Homo sapiens Synaptic vesicle membrane protein VAT-1 homolog-like (VAT1L) (entries 1 to 165 of 331)

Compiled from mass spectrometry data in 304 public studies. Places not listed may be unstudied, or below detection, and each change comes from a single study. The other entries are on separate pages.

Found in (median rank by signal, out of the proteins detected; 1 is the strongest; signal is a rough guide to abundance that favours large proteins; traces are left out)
• pheochromocytoma cells  no. 66 of 3600 (1 study)
• iPSC-derived retinal pigment epithelium  no. 140 of 7600 (1 study)
• retinal pigment epithelium  no. 160 of 7100 (1 study)
• retina  no. 160 of 4100 (2 studies, 53 to 260)
• cerebellum  no. 210 of 3700 (5 studies, 150 to 380)
• adrenal medulla  no. 170 of 2400 (1 study)
• neural retina  no. 100 of 810 (1 study)
• substantia nigra  no. 210 of 3200 (4 studies, 160 to 780)
• midbrain organoids  no. 250 of 4400 (2 studies, 230 to 260)
• cerebellar cortex  no. 170 of 1500 (1 study)
• brainstem  no. 300 of 4000 (1 study)
• iPSC-derived dopaminergic neurons  no. 460 of 8800 (1 study)
• telencephalic organoids  no. 400 of 5900 (1 study)
• paraganglioma  no. 310 of 3500 (1 study)
• SEM cells  no. 490 of 8100 (1 study)
• iPSC-derived midbrain dopaminergic neurons  no. 490 of 6800 (2 studies, 110 to 870)
• embryoid bodies  no. 550 of 7200 (1 study)
• Purkinje cells  no. 380 of 3400 (1 study)
• MRC-5 cells  no. 540 of 5900 (1 study)
• hippocampal graft (Homo sapiens with Mus musculus)  no. 650 of 7600 (1 study)
• brain organoids (Homo sapiens with Oropouche virus)  no. 550 of 5200 (1 study)
• cortical neurons  no. 350 of 2200 (1 study)
• MRC-5 cells (Homo sapiens with Simian adenovirus Y25 with Severe acute respiratory syndrome coronavirus 2)  no. 670 of 5900 (1 study)
• dorsolateral prefrontal cortex  no. 500 of 2800 (1 study)
• premotor cortex  no. 590 of 3700 (1 study)
• neurons  no. 740 of 5800 (1 study)
• medulla oblongata  no. 540 of 2900 (1 study)
• 1BR3-hTERT cells  no. 870 of 7400 (1 study)
• brainstem organoids  no. 550 of 3000 (1 study)
• stem cell-derived cerebral organoids  no. 770 of 5600 (1 study)
• cerebral cortex  no. 780 of 5500 (5 studies, 650 to 1500)
• amygdala  no. 440 of 1700 (1 study)
• cortical organoids  no. 760 of 4900 (4 studies, 250 to 1400)
• iPSC-derived cortical neurons  no. 850 of 5500 (2 studies, 70 to 1600)
• OCI-AML2 cells  no. 840 of 5200 (2 studies, 140 to 1500)
• trophectoderm stem cells  no. 660 of 3000 (1 study)
• entorhinal cortex  no. 840 of 4800 (1 study)
• perirhinal cortex  no. 860 of 4900 (1 study)
• right ventricle myocardium  no. 630 of 2600 (1 study)
• iPSC-derived neuronal cells  no. 1100 of 7600 (1 study)
• medulloblastoma tumor  no. 1100 of 8300 (1 study)
• mural thrombus  no. 530 of 1700 (1 study)
• cerebral organoids  no. 930 of 5400 (9 studies, middle half 740 to 1000)
• iris  no. 680 of 2800 (1 study)
• induced neurons  no. 1000 of 5900 (5 studies, 220 to 3100)
• temporal lobe  no. 840 of 3800 (1 study)
• double-positive cells  no. 1000 of 5800 (1 study)
• ML-2 cells  no. 1100 of 5800 (1 study)
• RS4;11 cells  no. 1100 of 5800 (1 study)
• prefrontal cortex  no. 580 of 1600 (3 studies, 440 to 1100)
• iPSC-derived neurons  no. 1200 of 6800 (6 studies, 220 to 5100)
• Ewing sarcoma cells  no. 1300 of 7300 (1 study)
• cytotrophoblast progenitor cells  no. 810 of 2900 (1 study)
• dental pulp stem cells  no. 1000 of 4400 (1 study)
• HD-MB03 cells  no. 1000 of 4300 (2 studies, 840 to 1200)
• olfactory bulb  no. 880 of 3000 (2 studies, 640 to 1100)
• brain  no. 1100 of 4500 (4 studies, 1000 to 1100)
• frontal cortex  no. 960 of 3500 (6 studies, 510 to 1300)
• spinal cord  no. 470 of 820 (1 study)
• trigeminal ganglion  no. 790 of 2300 (1 study)
• epiretinal membrane  no. 560 of 1200 (1 study)
• LX-2 cells  no. 1400 of 7300 (2 studies, 1400 to 1500)
• medulloblastoma  no. 1500 of 7700 (2 studies, 1100 to 1800)
• placenta barrier model  no. 1400 of 7000 (1 study)
• meningioma  no. 780 of 2100 (1 study)
• BT40 cells  no. 1200 of 4600 (1 study)
• adrenal gland  no. 1400 of 6300 (3 studies, 1100 to 1600)
• temporal cortex  no. 1200 of 4800 (2 studies, 1000 to 1300)
• neural stem cells  no. 1600 of 8400 (2 studies, 1300 to 1900)
• mesangial cells  no. 1400 of 6800 (1 study)
• DKFZ-BT40 cells  no. 1400 of 5600 (1 study)
• peripheral blood leukemia cells  no. 1400 of 5600 (2 studies, 700 to 2100)
• neural stem cell spheroids  no. 980 of 2600 (1 study)
• induced pluripotent stem cells  no. 1600 of 7200 (17 studies, middle half 1400 to 2200)
• meninges  no. 950 of 2400 (1 study)
• white matter  no. 1200 of 3600 (3 studies, 780 to 1500)
• middle temporal gyrus  no. 1200 of 3200 (1 study)
• U-87 MG cells  no. 1800 of 7400 (3 studies, 1100 to 2500)
• hippocampus  no. 1400 of 4100 (4 studies, 960 to 1600)
• carotid artery  no. 980 of 2200 (1 study)
• neural progenitor cells  no. 1700 of 6500 (4 studies, 720 to 5300)
• infrarenal aorta  no. 1000 of 2300 (1 study)
• motor cortex  no. 1200 of 3000 (1 study)
• pancreatic islets  no. 1600 of 5200 (2 studies, 1500 to 1700)
• iPSC-derived neural cells  no. 2000 of 8300 (1 study)
• synovial membrane  no. 1900 of 7000 (1 study)
• occipital cortex  no. 1400 of 3800 (1 study)
• embryonic stem cells  no. 1900 of 7200 (5 studies, 930 to 3400)
• pluripotent stem cell-derived neurons  no. 1500 of 4100 (1 study)
• CA1 region of hippocampus  no. 1700 of 5300 (1 study)
• OCI-AML3 cells  no. 1600 of 4300 (1 study)
• SK-N-SH cells (Homo sapiens with Severe acute respiratory syndrome coronavirus 2)  no. 1600 of 4600 (1 study)
• teratoma  no. 1400 of 3400 (1 study)
• HFFF2 cells  no. 2000 of 6700 (1 study)
• mesenchymal stem cells  no. 2000 of 6300 (1 study)
• iPS cells  no. 1600 of 3800 (4 studies, 1200 to 3100)
• EA.hy926 cells  no. 2200 of 7900 (2 studies, 1900 to 2600)
• aortic valve  no. 1600 of 3800 (1 study)
• NT2-D1 cells  no. 1900 of 4800 (1 study)
• stem cell-derived cardiomyocyte aggregates  no. 1700 of 4000 (1 study)
• differentiated neurons  no. 1600 of 3200 (1 study)
• sensorimotor cortex  no. 1600 of 3200 (1 study)
• dentate gyrus  no. 1900 of 4900 (1 study)
• seminal vesicle  no. 1200 of 1800 (1 study)
• THP-1 cells (Homo sapiens with Semliki Forest virus)  no. 2000 of 4900 (1 study)
• left ventricle myocardium  no. 1500 of 2700 (1 study)
• glioblastoma  no. 2600 of 8300 (2 studies, 1300 to 3800)
• neuroblastoma cells  no. 1800 of 3800 (1 study)
• parietal cortex  no. 1800 of 3700 (1 study)
• high-grade glioma  no. 2000 of 4600 (1 study)
• pluripotent stem cells  no. 2200 of 5600 (1 study)
• THP-1 cells  no. 2300 of 6200 (6 studies, 1100 to 4000)
• H9 embryonic stem cells  no. 2000 of 4600 (1 study)
• glioblastoma tumor  no. 1700 of 3100 (1 study)
• choroid plexus organoids  no. 2400 of 6300 (1 study)
• cardiac organoids  no. 2500 of 6600 (1 study)
• fibroblasts  no. 2400 of 5700 (2 studies, 1700 to 3000)
• iPSC-derived cardiomyocyte differentiation culture  no. 2100 of 4400 (1 study)
• iPSC-derived midbrain progenitor cells  no. 2600 of 6700 (1 study)
• femoral artery  no. 2000 of 3600 (1 study)
• ChiPS4 cells  no. 2000 of 3900 (1 study)
• SH-SY5Y cells  no. 3000 of 8600 (8 studies, middle half 2100 to 4000)
• SK-MEL-147 cells  no. 2900 of 8000 (1 study)
• U2OS cells  no. 2800 of 6700 (11 studies, middle half 1800 to 3500)
• IMR-90 cells  no. 2900 of 7500 (1 study)
• mitral valve  no. 1900 of 3000 (1 study)
• Mast97 cells  no. 3300 of 8700 (1 study)
• BJ-5ta cells  no. 2800 of 6400 (1 study)
• foreskin fibroblasts  no. 3000 of 7200 (1 study)
• iPSC-derived astrocytes  no. 2900 of 6800 (4 studies, 930 to 4500)
• iPSC-derived cardiac cells  no. 2900 of 6800 (1 study)
• A375 cells  no. 2600 of 5500 (7 studies, 380 to 5400)
• heart left ventricle  no. 3000 of 6800 (2 studies, 2700 to 3200)
• iPSC-derived cardiomyocytes  no. 2900 of 6400 (4 studies, 980 to 5900)
• right atrial appendage  no. 2300 of 3900 (1 study)
• TIG-3 cells  no. 3000 of 6700 (1 study)
• skin fibroblasts  no. 3200 of 7300 (2 studies, 2500 to 3800)
• brain microvascular endothelial cells  no. 2600 of 4900 (1 study)
• temporal artery  no. 2400 of 4200 (1 study)
• HBEC3-KT cells  no. 2500 of 4600 (1 study)
• HFFF2 cells (Homo sapiens with Human betaherpesvirus 5)  no. 3100 of 6800 (1 study)
• craniopharyngioma  no. 2300 of 3600 (1 study)
• KCNR cells  no. 3500 of 8700 (1 study)
• glioblastoma primary cells  no. 2100 of 3200 (1 study)
• testis  no. 2900 of 5700 (1 study)
• right atrium  no. 2800 of 5200 (2 studies, 2500 to 3000)
• differentiated neural progenitor cells  no. 2900 of 5900 (1 study)
• thoracic aorta  no. 3200 of 6800 (1 study)
• cardiac microtissue  no. 2200 of 3300 (1 study)
• MAST109 cells  no. 3600 of 8700 (1 study)
• anterior lens capsule  no. 2900 of 5500 (1 study)
• carotid atherosclerotic plaque  no. 2600 of 4400 (1 study)
• mature monocyte-derived dendritic cells (Homo sapiens with human herpesvirus 1)  no. 2400 of 3800 (1 study)
• myocardium  no. 3100 of 6000 (1 study)
• MDA-MB-231 cells  no. 3500 of 7300 (2 studies, 2200 to 4700)
• DKFZ-BT66 cells  no. 3100 of 5700 (1 study)
• glioma stem cells  no. 3900 of 8500 (2 studies, 3700 to 4100)
• occipital artery  no. 2700 of 4200 (1 study)
• liver  no. 2900 of 4800 (3 studies, 2000 to 4200)
• interventricular septum  no. 3100 of 5400 (1 study)
• urothelial cells  no. 3700 of 7500 (1 study)
• left atrium  no. 3100 of 5300 (1 study)
• TT cells  no. 3900 of 8100 (1 study)
• cultured adipocytes  no. 3300 of 6000 (1 study)
• D283 Med cells  no. 4200 of 9600 (1 study)